Title: Isoc1, Isochorismatase domain-containing protein 1, Mus musculus (entries 1 to 191 of 383)

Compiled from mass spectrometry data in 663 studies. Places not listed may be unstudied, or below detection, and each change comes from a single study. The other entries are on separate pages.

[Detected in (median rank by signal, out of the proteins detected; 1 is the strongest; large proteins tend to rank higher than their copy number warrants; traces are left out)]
  cortical thymic epithelial cells  rank 380 of 2900 (1 study)
  peritoneal macrophages  rank 670 of 6800 (1 study)
  spinal cord macrophages  rank 760 of 8400 (1 study)
  neuroblastoma tumor  rank 780 of 8200 (2 studies, 480 to 1100)
  stomach  rank 770 of 7700 (3 studies, 640 to 1100)
  thymus  rank 820 of 7800 (3 studies, 680 to 940)
  peripheral nerve  rank 510 of 2900 (1 study)
  splenic red pulp macrophages  rank 780 of 6400 (1 study)
  pancreatic islets  rank 740 of 5700 (6 studies, 300 to 850)
  midbrain  rank 700 of 5100 (1 study)
  subcutaneous adipose tissue  rank 820 of 6200 (2 studies, 480 to 1200)
  adipose tissue  rank 860 of 6500 (1 study)
  left atrium  rank 780 of 5300 (2 studies, 660 to 900)
  right atrium  rank 800 of 5500 (2 studies, 640 to 960)
  gonadal adipose tissue  rank 870 of 6400 (1 study)
  kidney tubules  rank 850 of 6100 (2 studies, 680 to 1000)
  subcutaneous white adipose tissue  rank 860 of 6100 (3 studies, 690 to 1000)
  cortical cultures  rank 720 of 4200 (1 study)
  forepaw  rank 670 of 3500 (1 study)
  epididymal white adipose tissue  rank 790 of 4800 (5 studies, 580 to 1000)
  cortical cultures (Mus musculus with Human alphaherpesvirus 1)  rank 740 of 4100 (1 study)
  visceral adipose tissue  rank 930 of 6300 (2 studies, 480 to 1400)
  cardiomyocytes  rank 730 of 3900 (2 studies, 680 to 790)
  cultured microglia  rank 1000 of 7000 (1 study)
  large intestine  rank 1000 of 7300 (1 study)
  left ventricle  rank 840 of 4600 (7 studies, 220 to 1700)
  back skin  rank 770 of 3600 (1 study)
  ovary  rank 1100 of 6900 (2 studies, 690 to 1500)
  neocortex  rank 960 of 5100 (1 study)
  heart infarct border zone  rank 720 of 2900 (1 study)
  rectus femoris muscle  rank 700 of 2700 (1 study)
  pancreatic epithelial cells  rank 990 of 5400 (1 study)
  gonadal white adipocytes  rank 1200 of 7600 (1 study)
  brown adipose tissue  rank 920 of 4500 (10 studies, middle half 790 to 1100)
  Neuro-2a cells  rank 1100 of 6900 (3 studies, 950 to 3500)
  blood plasma  rank 580 of 1700 (2 studies, 490 to 670)
  intestine  rank 1100 of 6000 (4 studies, 570 to 2500)
  jejunum  rank 1100 of 5400 (3 studies, 840 to 1100)
  right ventricle  rank 1000 of 4800 (4 studies, 640 to 1300)
  heart  rank 940 of 4100 (29 studies, middle half 780 to 1400)
  neural progenitor cells  rank 1000 of 4600 (2 studies, 840 to 1200)
  paw skin  rank 1300 of 6900 (2 studies, 1200 to 1300)
  liver  rank 1000 of 4800 (91 studies, middle half 860 to 1300)
  lung  rank 1100 of 5700 (19 studies, middle half 860 to 1700)
  dorsal root ganglion macrophages  rank 660 of 1900 (1 study)
  CD4+ T cells  rank 1200 of 6100 (9 studies, middle half 1100 to 1500)
  spleen T cells  rank 900 of 3300 (1 study)
  proximal colon  rank 1200 of 5900 (1 study)
  spermatocytes  rank 1300 of 7000 (1 study)
  gonadal white adipose tissue  rank 510 of 1000 (1 study)
  kidney  rank 1100 of 5100 (27 studies, middle half 900 to 1200)
  spleen  rank 1300 of 6300 (12 studies, middle half 1000 to 1300)
  γδT17 cells  rank 1200 of 6100 (1 study)
  pancreas  rank 1300 of 7000 (3 studies, 1200 to 1700)
  naive CD4+ T cells  rank 950 of 3500 (4 studies, 780 to 1100)
  marginal zone B cells  rank 1100 of 4900 (1 study)
  splenic marginal zone B cells  rank 1100 of 4900 (1 study)
  ileum  rank 1000 of 3800 (2 studies)
  leukemia stem cells  rank 1300 of 6100 (2 studies, 580 to 2000)
  distal colon  rank 1300 of 6000 (1 study)
  IMG microglial cells  rank 1500 of 7700 (2 studies, 1200 to 1700)
  hematopoietic stem cells  rank 650 of 1500 (3 studies, 590 to 1100)
  glomeruli  rank 1700 of 9700 (1 study)
  triceps brachii muscle  rank 750 of 2000 (1 study)
  embryonic cerebral cortex  rank 1300 of 6200 (2 studies, 900 to 1800)
  embryo head  rank 1500 of 7400 (1 study)
  small intestine  rank 1300 of 6000 (2 studies, 1200 to 1500)
  alveolar macrophages  rank 1100 of 4000 (1 study)
  lineage-negative bone marrow cells  rank 1100 of 4000 (1 study)
  tendon  rank 960 of 3000 (2 studies, 460 to 1500)
  podocytes  rank 1000 of 3500 (1 study)
  preosteoclasts  rank 1300 of 5600 (1 study)
  heart left ventricle  rank 970 of 2900 (7 studies, 570 to 2000)
  RAW264.7 cells  rank 1300 of 4900 (5 studies, 930 to 1700)
  skin fibroblasts  rank 1400 of 5400 (1 study)
  hepatocellular carcinoma tumor  rank 610 of 1100 (1 study)
  blood progenitor cells  rank 1700 of 8300 (1 study)
  gastrocnemius muscle  rank 1100 of 3100 (6 studies, 840 to 1400)
  MIN6 cells  rank 1400 of 5600 (2 studies, 770 to 2100)
  hypothalamus  rank 1500 of 6200 (6 studies, 1000 to 1900)
  skeletal muscle  rank 1200 of 3600 (13 studies, middle half 960 to 1500)
  neural retina  rank 1500 of 6200 (2 studies, 1300 to 1700)
  cortex  rank 1300 of 4600 (2 studies, 980 to 1600)
  olfactory bulb  rank 1200 of 3600 (3 studies, 680 to 1800)
  soleus muscle  rank 1300 of 4500 (6 studies, 780 to 1700)
  sciatic nerve  rank 1400 of 5500 (6 studies, 620 to 2100)
  brainstem  rank 1400 of 5000 (2 studies, 1000 to 1700)
  prostate  rank 1100 of 3100 (2 studies, 1000 to 1200)
  cardiac outflow tract  rank 1600 of 6200 (1 study)
  colon  rank 1200 of 3300 (12 studies, middle half 1000 to 1300)
  spleen B cells  rank 1500 of 5900 (2 studies, 1500 to 1600)
  AML cells  rank 1500 of 5600 (1 study)
  pancreatic ductal adenocarcinoma xenograft (Homo sapiens with Mus musculus)  rank 1100 of 2800 (1 study)
  immortalized bone marrow-derived macrophages  rank 1500 of 5100 (3 studies, 1200 to 3300)
  naive CD8+ T cells  rank 1400 of 4700 (2 studies, 1200 to 1600)
  bone marrow pro/pre-B cells  rank 1300 of 4200 (1 study)
  BMA3.1A7 cells  rank 1500 of 5500 (1 study)
  preCFU-E bone marrow progenitors  rank 1400 of 4400 (1 study)
  microglia  rank 1600 of 6000 (9 studies, middle half 1200 to 1800)
  natural killer cells  rank 1400 of 4600 (2 studies, 1200 to 1700)
  skin  rank 1100 of 2700 (3 studies, 880 to 1800)
  bone marrow  rank 1700 of 6200 (3 studies, 1100 to 1700)
  kidney cortex  rank 880 of 1700 (2 studies, 840 to 920)
  bone marrow-derived macrophages  rank 1500 of 5100 (11 studies, middle half 1400 to 1900)
  cecum  rank 1400 of 4200 (1 study)
  mini-oocytes  rank 1700 of 6000 (1 study)
  small intestine epithelium  rank 1400 of 4200 (2 studies, 1200 to 1600)
  CD8+ T cells  rank 1700 of 6700 (12 studies, middle half 1300 to 2200)
  lung tumor  rank 1500 of 5000 (2 studies, 1300 to 1800)
  hepatoma cells  rank 2000 of 8600 (1 study)
  splenic CD4+ T cells  rank 880 of 1700 (1 study)
  inhibitory forebrain neurons  rank 1300 of 3800 (1 study)
  calvaria  rank 1500 of 4600 (1 study)
  muscle  rank 1300 of 3500 (2 studies, 990 to 1600)
  head  rank 1700 of 5800 (1 study)
  RAW264.7 cells (Mus musculus with Streptococcus suis)  rank 1200 of 2800 (1 study)
  Pfa1 cells  rank 1400 of 4100 (1 study)
  kidney glomerulus  rank 2100 of 8800 (1 study)
  spermatogonia  rank 1700 of 5900 (2 studies, 1500 to 2000)
  preMegE bone marrow progenitors  rank 1400 of 4200 (1 study)
  Th2 cells  rank 1900 of 7200 (2 studies, 1500 to 2200)
  T-cell blasts  rank 1500 of 4100 (1 study)
  somites  rank 2000 of 7500 (1 study)
  submandibular gland  rank 1400 of 3900 (1 study)
  B cells  rank 1800 of 6000 (3 studies, 1600 to 2900)
  cochlea  rank 890 of 1500 (1 study)
  primary hepatocytes  rank 1600 of 4900 (2 studies, 1000 to 2300)
  Ba/F3 cells  rank 1600 of 4900 (3 studies, 1500 to 1700)
  retina  rank 1600 of 4500 (9 studies, middle half 1400 to 1800)
  J774A.1 cells  rank 1800 of 5900 (1 study)
  abscess interface (Mus musculus with Staphylococcus aureus)  rank 1100 of 2200 (1 study)
  nucleus accumbens  rank 1400 of 3400 (2 studies, 1000 to 1800)
  lens fiber cells  rank 1100 of 2300 (1 study)
  T cells  rank 1900 of 6100 (3 studies, 1700 to 2100)
  blastocyst  rank 1600 of 4400 (3 studies, 1600 to 2800)
  intestinal organoids  rank 1600 of 4600 (3 studies, 1300 to 2500)
  posterior presomitic mesoderm  rank 2100 of 7400 (1 study)
  forebrain  rank 2100 of 7600 (1 study)
  testis  rank 1800 of 5500 (8 studies, middle half 1700 to 2400)
  primary neurons  rank 2300 of 9200 (1 study)
  spinal cord  rank 1400 of 3400 (4 studies, 1000 to 2000)
  BV-2 cells  rank 1900 of 6200 (3 studies, 1700 to 2000)
  activated B cells  rank 2200 of 7800 (2 studies, 2000 to 2300)
  MutuDC cells  rank 2000 of 6400 (1 study)
  sublingual gland  rank 1500 of 3900 (1 study)
  activated T cells  rank 1200 of 2300 (1 study)
  Hoxb8-derived macrophages  rank 1800 of 5100 (2 studies, 1600 to 2000)
  quadriceps muscle  rank 1400 of 3100 (3 studies, 960 to 1400)
  anterior presomitic mesoderm  rank 2200 of 7500 (1 study)
  forebrain excitatory neurons  rank 1700 of 4700 (1 study)
  N9 microglia  rank 2000 of 6300 (1 study)
  peritoneal exudate cells  rank 1700 of 4700 (1 study)
  forearm bone  rank 2000 of 6400 (1 study)
  retinal progenitor cells  rank 1800 of 4700 (1 study)
  gastric epithelial cells  rank 1700 of 4400 (1 study)
  bone marrow monocytes  rank 1600 of 4100 (1 study)
  Paneth cells  rank 1700 of 4600 (1 study)
  mixed forebrain culture  rank 1500 of 3300 (1 study)
  spinal cord neural stem cells  rank 1900 of 5400 (1 study)
  cerebellum  rank 2100 of 6300 (6 studies, 1200 to 3700)
  alveolar type 2 cells  rank 1600 of 3700 (1 study)
  lung neutrophils  rank 1700 of 4000 (2 studies, 1500 to 1800)
  tibialis anterior muscle  rank 1200 of 2000 (3 studies, 1100 to 1500)
  activated splenocytes  rank 1900 of 5000 (1 study)
  astrocytes  rank 2200 of 6800 (2 studies, 1900 to 2500)
  kidney (Mus musculus with Mouse kidney parvovirus)  rank 1200 of 2100 (1 study)
  oocytes  rank 1600 of 3700 (3 studies, 780 to 1900)
  muscle stem cells  rank 2100 of 5900 (2 studies, 1400 to 2800)
  tenocytes  rank 2100 of 6200 (1 study)
  Pfa1 embryonic fibroblasts  rank 1400 of 2800 (1 study)
  pelvis  rank 2100 of 6100 (1 study)
  bone marrow neutrophils  rank 1700 of 3800 (2 studies, 1500 to 1900)
  thoracic aorta  rank 2500 of 7900 (1 study)
  Paneth cells (Mus musculus with Salmonella enterica)  rank 1900 of 4600 (1 study)
  granulosa cells  rank 1600 of 3200 (1 study)
  immortalized macrophages  rank 2000 of 4900 (1 study)
  spinal cord stem cell cultures  rank 2000 of 4900 (1 study)
  late 2-cell embryo  rank 2000 of 5200 (2 studies, 1700 to 2400)
  saliva  rank 1500 of 2700 (1 study)
  Hoxb8 progenitor cells  rank 2000 of 4800 (1 study)
  glomerular endothelial cells  rank 1800 of 4000 (1 study)
  glomerulus  rank 1800 of 4100 (4 studies, 1200 to 2800)
  nucleus pulposus  rank 1900 of 4300 (1 study)
  cortical neurons  rank 2100 of 5500 (7 studies, 770 to 2900)
  reticulocytes  rank 1300 of 2000 (1 study)
  cortico-hippocampal neurons  rank 1800 of 3800 (1 study)
  fetal liver HSPCs  rank 1700 of 3800 (1 study)
  pre-B cells  rank 1600 of 3000 (2 studies, 1300 to 1800)
  neural stem cells  rank 1700 of 3700 (4 studies, 1000 to 1900)
  pericytes  rank 2100 of 5000 (1 study)
  liver sinusoidal endothelial cells  rank 2300 of 6500 (1 study)